Putative transcriptional regulator, LysR family (PA14_71750) in Pseudomonas aeruginosa

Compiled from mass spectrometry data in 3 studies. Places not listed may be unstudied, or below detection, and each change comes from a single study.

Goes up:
- 10 µM calprotectin vs untreated, in Pseudomonas aeruginosa PA14 cells grown in metal-replete chemically defined medium: 1.5x (n=5)
- nutrient-replete growth vs 48 h nitrogen starvation, in Pseudomonas aeruginosa UCBPP-PA14 cells in MOPS minimal medium: 4.8x (n=4)
- 3 h vs 1 h of growth, in Pseudomonas aeruginosa PA14 liquid cultures: 1.9x (n=4)